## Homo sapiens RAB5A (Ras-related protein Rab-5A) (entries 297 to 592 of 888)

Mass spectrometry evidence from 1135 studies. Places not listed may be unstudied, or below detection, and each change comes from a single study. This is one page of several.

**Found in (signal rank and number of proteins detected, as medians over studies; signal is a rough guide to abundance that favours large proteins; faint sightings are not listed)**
patient-derived tumoroids | no. 1900 of 6600 (1 study)
ARPE-19 cells | no. 1900 of 6600 (2 studies, 1500 to 2400)
honeycomb cyst airway | no. 1400 of 3500 (1 study)
jejunal mucosa | no. 1900 of 6400 (1 study)
gastric cancer cell lines | no. 2100 of 7500 (1 study)
gingiva | no. 900 of 1400 (1 study)
monocytes (Homo sapiens with Zika virus) | no. 1300 of 2800 (1 study)
RPMI-8226 cells | no. 1900 of 6200 (2 studies, 1000 to 2800)
cardiac fibroblasts | no. 1400 of 3200 (2 studies, 1200 to 1600)
COR-L24 cells | no. 2200 of 8500 (1 study)
oral squamous cell carcinoma | no. 1600 of 4600 (1 study)
primary hepatocytes | no. 1800 of 5400 (2 studies, 1000 to 2600)
H441 cells | no. 2100 of 7600 (3 studies, 1800 to 2500)
A375 cells | no. 1900 of 6000 (12 studies, middle half 1400 to 2200)
Jurkat cells | no. 2000 of 6700 (12 studies, middle half 1300 to 2500)
myospheres | no. 1200 of 2500 (1 study)
umbilical vein endothelial cells | no. 1800 of 5400 (5 studies, 410 to 2800)
epithelium overlying fibroblastic foci | no. 1300 of 2500 (1 study)
SF188 cells | no. 1300 of 2800 (1 study)
medulloblastoma | no. 2200 of 7700 (2 studies, 1600 to 2800)
LS1034 cells | no. 2200 of 7900 (1 study)
sonicate fluid | no. 1300 of 2700 (1 study)
intestine | no. 1300 of 2600 (1 study)
kidney | no. 1600 of 4200 (4 studies, 800 to 2100)
intermediate monocytes | no. 1600 of 4100 (1 study)
bone marrow stromal cells | no. 1400 of 2800 (2 studies, 630 to 2100)
ES-2 cells | no. 1800 of 4800 (1 study)
MV4-11 cells | no. 2100 of 6700 (5 studies, 510 to 3100)
HPAC cells | no. 1600 of 4100 (2 studies, 1300 to 2000)
germinal vesicle oocytes | no. 2000 of 6000 (1 study)
T-ALL cells | no. 2200 of 7500 (1 study)
colon organoids | no. 1900 of 5400 (2 studies, 1700 to 2000)
bone marrow mesenchymal stromal cells | no. 1800 of 4800 (2 studies, 790 to 2800)
infrarenal aorta | no. 1200 of 2300 (1 study)
OVSAHO cells | no. 1800 of 5000 (1 study)
MRC-5 cells | no. 1800 of 4700 (2 studies, 1000 to 2500)
HBLAK cells | no. 1300 of 2400 (1 study)
blastocyst | no. 2000 of 5800 (1 study)
KURAMOCHI cells | no. 1800 of 5100 (1 study)
keratinocytes | no. 1600 of 4000 (5 studies, 700 to 2200)
OECM-1 cells | no. 2100 of 6700 (1 study)
adipocytes | no. 1600 of 3700 (2 studies, 1400 to 1800)
MCF7 and T47D cells | no. 2300 of 7400 (1 study)
TIG-3 cells | no. 2100 of 6700 (1 study)
BPH1 cells | no. 1000 of 1600 (1 study)
metastatic pancreatic ductal adenocarcinoma tumor | no. 2200 of 7000 (1 study)
myoblasts (Homo sapiens with Zika virus) | no. 1500 of 3300 (1 study)
Flp-In 293 cells | no. 2300 of 7700 (1 study)
MEG-01 cells | no. 2300 of 7300 (2 studies, 1800 to 2700)
CaOV3 cells | no. 1900 of 5000 (1 study)
Huh7 cells (Homo sapiens with Zika virus) | no. 1100 of 1800 (1 study)
neural progenitor cells | no. 2300 of 7300 (3 studies, 1600 to 2800)
neutrophils | no. 1500 of 3200 (3 studies, 1400 to 1600)
HFFF-TERT fibroblasts (Homo sapiens with human cytomegalovirus) | no. 2000 of 5800 (1 study)
22Rv1 cells | no. 2000 of 5600 (6 studies, 310 to 4000)
astrocytes (Homo sapiens with Severe acute respiratory syndrome coronavirus 2) | no. 2000 of 5600 (1 study)
iPS cells | no. 1800 of 4300 (3 studies, 350 to 2600)
CD8+ T cells | no. 1300 of 2500 (2 studies, 1100 to 1600)
meibomian gland carcinoma cells | no. 1600 of 3800 (1 study)
colon cancer cells | no. 2100 of 6100 (1 study)
trophectoderm stem cells | no. 1500 of 3000 (1 study)
astrocytes (Homo sapiens with Human immunodeficiency virus 1 with Severe acute respiratory syndrome coronavirus 2) | no. 2000 of 5600 (1 study)
ovary | no. 1600 of 3600 (2 studies, 320 to 2900)
2-cell embryo | no. 2100 of 6100 (1 study)
monocytes | no. 1500 of 2900 (4 studies, 720 to 1700)
CHLA-266 cells | no. 1400 of 2700 (1 study)
stem cell-derived cardiomyocyte aggregates | no. 1700 of 4000 (1 study)
dermal lymphatic endothelial cells | no. 1900 of 4600 (1 study)
HUVEC-CS cells | no. 2100 of 5900 (1 study)
blood platelets | no. 1400 of 2600 (4 studies, 850 to 2000)
liver | no. 1900 of 4800 (16 studies, middle half 880 to 2400)
Caco-2 cells | no. 2000 of 5200 (5 studies, 1200 to 2200)
Panc 10.05 cells | no. 2000 of 5500 (1 study)
myoblasts | no. 1600 of 3400 (1 study)
Huh7 cells (Homo sapiens with Severe acute respiratory syndrome coronavirus 2) | no. 2400 of 7600 (1 study)
skeletal muscle myotubes | no. 1600 of 3400 (2 studies, 1200 to 2100)
MOLT-4 cells | no. 2100 of 5600 (2 studies, 1300 to 2900)
NCI-H838 cells | no. 1600 of 3100 (1 study)
carotid atherosclerotic plaque | no. 1900 of 4400 (1 study)
tear fluid | no. 1400 of 2700 (4 studies, 560 to 1700)
SU.86.86 cells | no. 2500 of 7900 (1 study)
head and neck squamous cell carcinoma tumor | no. 2700 of 9200 (1 study)
U251 cells | no. 2100 of 5400 (3 studies, 1100 to 2900)
Ishikawa cells | no. 2100 of 5400 (2 studies, 1600 to 2500)
melanoma tumor | no. 1500 of 2700 (1 study)
kidney tubulointerstitium | no. 2300 of 6800 (1 study)
testis | no. 1700 of 3900 (2 studies, 850 to 2600)
kidney cortex | no. 2200 of 6200 (1 study)
HEK293 cells | no. 2200 of 6000 (36 studies, middle half 1200 to 3000)
JHOC-5 cells | no. 2300 of 6900 (2 studies, 2200 to 2400)
fibroblastic foci | no. 1500 of 2700 (1 study)
143B cells | no. 1900 of 4500 (1 study)
thyroid gland | no. 1800 of 4100 (2 studies, 1600 to 2100)
pancreatic duct-like organoids | no. 2000 of 5200 (2 studies, 1500 to 2600)
NALM-6 cells | no. 2600 of 8100 (1 study)
glioma stem cells | no. 2400 of 7000 (3 studies, 1100 to 2600)
Expi293F cells | no. 1700 of 3400 (1 study)
HAP1 cells | no. 2400 of 7100 (9 studies, middle half 1800 to 2700)
EBC-1 cells | no. 2400 of 7100 (1 study)
Huh7 cells (Homo sapiens with Poliovirus) | no. 1200 of 1800 (1 study)
DLD-1 cells | no. 2200 of 5600 (6 studies, 590 to 2800)
Huh7 cells (Homo sapiens with MERS coronavirus) | no. 2400 of 6900 (1 study)
AsPC-1 cells | no. 2100 of 5300 (2 studies, 1700 to 2500)
uterine fluid | no. 1400 of 2400 (1 study)
neuroepithelial stem cells | no. 1700 of 3200 (1 study)
placental villi (Homo sapiens with Zika virus) | no. 1700 of 3200 (1 study)
KMS-34 cells | no. 2000 of 4700 (1 study)
lung | no. 2000 of 4700 (7 studies, 580 to 3200)
cancer-associated fibroblasts | no. 2400 of 6700 (2 studies, 2300 to 2500)
bone marrow mesenchymal stem cells | no. 1900 of 4000 (3 studies, 530 to 2600)
MDA-MB-415 cells | no. 1900 of 4000 (1 study)
AMO-1 cells | no. 1900 of 3900 (2 studies, 1800 to 1900)
hTERT RPE-1 cells | no. 2600 of 7800 (2 studies, 1700 to 3600)
A549 cells | no. 2400 of 6400 (25 studies, middle half 1200 to 2900)
glomerulus | no. 1300 of 1900 (3 studies, 1100 to 1700)
placental villi | no. 1700 of 3200 (1 study)
U2OS cells | no. 2400 of 6600 (11 studies, middle half 2300 to 2700)
HMy2.C1R cells | no. 2600 of 7700 (1 study)
embryonic stem cells | no. 2500 of 7100 (6 studies, 1600 to 3500)
A549 cells (Homo sapiens with Influenza B virus) | no. 2200 of 5300 (1 study)
enteroids | no. 2400 of 6300 (1 study)
T-REx-293 cells | no. 2500 of 7100 (2 studies, 2100 to 2900)
BT40 cells | no. 2000 of 4600 (1 study)
HEK293 Flp-In cells | no. 2700 of 8400 (1 study)
A1847 cells | no. 2000 of 4400 (1 study)
brain microvascular endothelial cells | no. 2400 of 6500 (2 studies, 1200 to 3700)
prostate cancer cells | no. 2700 of 8400 (2 studies, 2200 to 3300)
exocrine pancreas parenchyma | no. 1500 of 2500 (1 study)
HEK293A cells | no. 2000 of 4400 (1 study)
NT2-D1 cells | no. 2100 of 4800 (1 study)
giant cell tumor of bone cells | no. 2500 of 7000 (1 study)
left ventricle myocardium | no. 1600 of 2700 (2 studies, 1400 to 1800)
RCC4 cells | no. 2400 of 6300 (1 study)
pericytes | no. 2400 of 6500 (1 study)
SK-BR-3 cells | no. 2300 of 5600 (3 studies, 2200 to 3800)
JJN-3 cells | no. 2800 of 8400 (1 study)
mesenchymal stem cells | no. 2200 of 5100 (4 studies, 920 to 3800)
circulating osteoprogenitor cells | no. 1600 of 2900 (1 study)
cultured adipocytes | no. 2300 of 6000 (1 study)
iPSC-derived cardiac cells | no. 2500 of 6800 (1 study)
right atrial appendage | no. 1900 of 3900 (1 study)
HL-60 cells | no. 2300 of 5700 (3 studies, 2100 to 2700)
thrombus | no. 1500 of 2300 (1 study)
Ramos cells | no. 2100 of 4500 (3 studies, 1900 to 2300)
CD8+ T cell clones | no. 1600 of 2800 (1 study)
NIH:OVCAR-3 cells | no. 2200 of 4900 (1 study)
heart left ventricle | no. 2500 of 6800 (2 studies, 2300 to 2800)
THP-1 macrophages | no. 2100 of 4800 (8 studies, middle half 1900 to 2500)
A549 cells (Homo sapiens with Human adenovirus C serotype 5) | no. 2300 of 5600 (1 study)
IGROV1 cells | no. 2200 of 5200 (1 study)
diffuse intrinsic pontine glioma cells | no. 1600 of 2600 (1 study)
astrocytes | no. 2200 of 4800 (2 studies, 1900 to 2400)
intrahepatic cholangiocarcinoma cell lines | no. 1600 of 2700 (1 study)
LM2 cells | no. 2700 of 7400 (1 study)
ventricular zone | no. 1600 of 2600 (1 study)
osteoblasts | no. 2600 of 7100 (1 study)
dorsolateral prefrontal cortex | no. 1700 of 2800 (1 study)
visceral adipose tissue | no. 1500 of 2300 (1 study)
HMC3 cells | no. 2800 of 8200 (1 study)
medulloblastoma tumor | no. 2900 of 8300 (1 study)
podocytes | no. 1600 of 2400 (1 study)
HCT116 cells | no. 2400 of 5900 (22 studies, middle half 2000 to 3100)
LNCaP cells | no. 2500 of 6100 (6 studies, 1500 to 3300)
MEL202 R625G-DEG cells | no. 2800 of 7900 (1 study)
cortical plate | no. 1600 of 2600 (1 study)
WaGa cells (Homo sapiens with Merkel cell polyomavirus) | no. 2100 of 4200 (1 study)
carotid artery | no. 1500 of 2200 (1 study)
intestinal epithelial cell monolayers | no. 2400 of 5500 (1 study)
MIA PaCa-2 cells | no. 2400 of 5600 (8 studies, middle half 1900 to 3100)
brainstem organoids | no. 1800 of 3000 (1 study)
bone marrow mesenchymal progenitor cells | no. 1900 of 3500 (1 study)
motor cortex | no. 1800 of 3000 (1 study)
aortic valve | no. 2000 of 3800 (1 study)
synovial membrane | no. 2700 of 7000 (1 study)
SaOS-2 cells | no. 2400 of 5400 (2 studies, 1400 to 3300)
A673 cells | no. 2500 of 5900 (2 studies, 2000 to 3000)
teratoma | no. 1900 of 3400 (1 study)
hepatocytes | no. 2100 of 4300 (6 studies, 1600 to 2400)
SEM cells | no. 2900 of 8100 (1 study)
myocardium | no. 1700 of 2800 (1 study)
ovarian carcinoma | no. 2100 of 4400 (1 study)
lung tumor | no. 2200 of 4700 (5 studies, 2100 to 3400)
THP-1 cells | no. 2400 of 5400 (14 studies, middle half 1800 to 2700)
cultured breast cell line | no. 2700 of 6900 (1 study)
foreskin fibroblasts | no. 2300 of 4900 (2 studies, 1800 to 2800)
NCI-H1568 cells | no. 2800 of 7200 (1 study)
Hs 578T cells | no. 2500 of 5600 (2 studies, 2100 to 2900)
intracellular in epithelial cells (Pseudomonas aeruginosa with Homo sapiens) | no. 2100 of 4200 (1 study)
TT cells | no. 3000 of 8100 (1 study)
THP-1 cells (Homo sapiens with Mycobacterium marinum) | no. 1800 of 3100 (1 study)
fibroblasts (Homo sapiens with human cytomegalovirus) | no. 2700 of 6600 (1 study)
LUHMES cells | no. 2300 of 4700 (2 studies)
ovarian tumor | no. 2800 of 7300 (3 studies, 2200 to 3200)
PEO1 cells | no. 2600 of 6300 (1 study)
adipose-derived stem cells | no. 1800 of 3100 (1 study)
renal proximal tubular epithelial cells | no. 2900 of 7500 (1 study)
left ventricle | no. 2400 of 5000 (3 studies, 1600 to 2500)
cardiac organoids | no. 2400 of 5200 (2 studies, 2200 to 2700)
peripheral blood leukemia cells | no. 2500 of 5600 (3 studies, 2300 to 2700)
SK-MEL-239 cells | no. 2300 of 4700 (1 study)
A549 cells (Homo sapiens with Severe acute respiratory syndrome coronavirus 2) | no. 2100 of 4100 (4 studies, 1900 to 4300)
Panc-1 cells | no. 2700 of 6600 (5 studies, 1100 to 3800)
WI-38 cells | no. 1700 of 2500 (1 study)
BJ-5ta cells | no. 2700 of 6400 (1 study)
SNU-C5 cells (Homo sapiens with Escherichia coli) | no. 3200 of 9100 (1 study)
OCI cells | no. 1800 of 2900 (1 study)
LN-229 cells | no. 1800 of 2900 (1 study)
SUM159PT cells | no. 2500 of 5600 (5 studies, 2200 to 3300)
stem cell-derived cerebral organoids | no. 2500 of 5600 (1 study)
Merkel cell carcinoma xenograft tumor (Homo sapiens with Mus musculus) | no. 3500 of 11000 (1 study)
Caco-2 cells (Homo sapiens with Severe acute respiratory syndrome coronavirus 2) | no. 2500 of 5200 (3 studies, 2200 to 3000)
urothelial tumoroids | no. 2100 of 3800 (1 study)
RPE1 cells | no. 2300 of 4600 (3 studies, 920 to 3100)
craniopharyngioma | no. 2500 of 5300 (1 study)
colorectal cancer organoids | no. 2700 of 6300 (2 studies, 2400 to 3000)
SNU-C5 cells | no. 3000 of 8000 (1 study)
renal proximal tubular epithelial cells (Homo sapiens with BK polyomavirus) | no. 3000 of 7500 (1 study)
hepatocyte spheroids | no. 2000 of 3400 (2 studies, 1900 to 2100)
MRC-5 cells (Homo sapiens with Simian adenovirus Y25 with Severe acute respiratory syndrome coronavirus 2) | no. 2600 of 5900 (1 study)
spleen | no. 2000 of 3200 (1 study)
pancreatic tumor | no. 3000 of 7600 (3 studies, 1300 to 4500)
right atrium | no. 2500 of 5300 (1 study)
Huh7 xenograft tumor (Homo sapiens with Mus musculus) | no. 2300 of 4400 (1 study)
brown adipocytes | no. 1900 of 3100 (1 study)
cardiac microtissue | no. 2000 of 3300 (1 study)
NCI-H1650 cells | no. 2000 of 3300 (1 study)
coronary artery endothelial cells | no. 2400 of 4800 (2 studies, 1700 to 3000)
NB4 cells | no. 2700 of 6000 (1 study)
colon mucosa | no. 2300 of 4600 (2 studies, 2000 to 2700)
peripheral blood AML blasts | no. 2600 of 5500 (1 study)
pancreatic stroma | no. 2500 of 5300 (1 study)
left atrium | no. 2500 of 5300 (1 study)
HFFF2 cells | no. 2800 of 6700 (1 study)
1BR3-hTERT cells | no. 3000 of 7400 (1 study)
OE33 cells | no. 2400 of 4600 (2 studies, 2300 to 2500)
pancreatic cancer cell lines | no. 2100 of 3500 (1 study)
pancreatic stellate cells | no. 2300 of 4200 (1 study)
midbrain organoids | no. 2300 of 4400 (2 studies, 1400 to 3200)
hippocampus | no. 2400 of 4800 (3 studies, 1300 to 3200)
HFF-1 cells (Homo sapiens with Human betaherpesvirus 5) | no. 2500 of 5100 (1 study)
olfactory neuroepithelial cells | no. 1900 of 2900 (1 study)
HCCLM3 cells | no. 2700 of 5800 (1 study)
valve interstitial cells | no. 3100 of 7600 (1 study)
synovial fibroblasts | no. 2700 of 6000 (1 study)
HFFF2 cells (Homo sapiens with Human betaherpesvirus 5) | no. 2900 of 6800 (1 study)
pancreatic neuroendocrine neoplasm | no. 3000 of 7000 (1 study)
pericytes (Homo sapiens with Human immunodeficiency virus 1 with Severe acute respiratory syndrome coronavirus 2) | no. 2900 of 6500 (1 study)
NCI-H929 cells | no. 3300 of 8500 (1 study)
tumor pericytes | no. 2700 of 5600 (1 study)
QH cells | no. 2100 of 3500 (1 study)
MM.1S cells | no. 2700 of 5600 (8 studies, middle half 2200 to 3300)
OCI-AML3 cells | no. 2300 of 4100 (3 studies, 1600 to 3600)
CA1 region of hippocampus | no. 2600 of 5300 (1 study)
CuFi-5 cells | no. 2200 of 3700 (1 study)
cartilage chondrocytes | no. 2000 of 3100 (1 study)
92-1 cells | no. 2000 of 2900 (1 study)
induced hepatocytes | no. 2800 of 5900 (1 study)
pericytes (Homo sapiens with Severe acute respiratory syndrome coronavirus 2) | no. 3000 of 6500 (1 study)
Tig120 fibroblasts | no. 2200 of 3500 (1 study)
epithelial cells | no. 2000 of 2900 (1 study)
HSMM-C3 cells | no. 2400 of 4100 (1 study)
Mono-Mac-6 cells | no. 2800 of 6000 (1 study)
skin mast cells | no. 2000 of 2900 (1 study)
urothelial cells | no. 3200 of 7500 (1 study)
ML-2 cells | no. 2800 of 5800 (1 study)
hESC-derived organoids | no. 3100 of 7200 (1 study)
HBEC3-KT cells | no. 2500 of 4600 (1 study)
pancreatic cancer cells | no. 2900 of 6300 (3 studies, 2000 to 3100)
embryoid bodies | no. 3200 of 7200 (1 study)
KYSE-270 cells | no. 3400 of 8300 (1 study)
H226 cells | no. 2100 of 3100 (1 study)
RH36 cells | no. 2400 of 4300 (1 study)
Ewing sarcoma xenograft tumors (Homo sapiens with Mus musculus) | no. 2800 of 5600 (1 study)
Huh7 cells (Homo sapiens with SARS coronavirus) | no. 3000 of 6500 (1 study)
KBM-7 cells | no. 3300 of 7500 (1 study)
peripheral blood mononuclear cells | no. 2900 of 5900 (5 studies, 930 to 3300)
urothelial cells (Homo sapiens with BK polyomavirus) | no. 3300 of 7500 (1 study)
differentiated neurons | no. 2100 of 3200 (1 study)
OV231 cells | no. 3200 of 7200 (1 study)
293T cells | no. 3300 of 7600 (1 study)
MDA-MB-468 cells | no. 3000 of 6200 (4 studies, 2500 to 4400)
UM-UC-3 cells | no. 2500 of 4100 (2 studies, 2100 to 2800)
lymphoblastoid cells | no. 2300 of 3600 (2 studies, 1600 to 3000)
iPSC-derived neuronal cells | no. 3400 of 7600 (1 study)
LOUCY cells | no. 2300 of 3600 (1 study)
HFFF-TERT fibroblasts (Homo sapiens with Vaccinia virus) | no. 3200 of 6900 (2 studies, 2800 to 3700)
U937 cells | no. 2800 of 5400 (6 studies, 790 to 3300)
LM3 cells | no. 2800 of 5300 (1 study)
cancer cell lines | no. 3100 of 6600 (1 study)
293T cells (Homo sapiens with Severe acute respiratory syndrome coronavirus 2) | no. 3400 of 7600 (1 study)
CD34+ bone marrow cells | no. 2500 of 4100 (1 study)
HFFF-TERT fibroblasts | no. 3200 of 6900 (2 studies, 2700 to 3800)
kidney organoids | no. 2300 of 3500 (1 study)
iPSC-derived cardioids | no. 2600 of 4600 (1 study)
PL-21 cells | no. 3000 of 5700 (1 study)
Burkitt lymphoma tumor | no. 2700 of 4900 (1 study)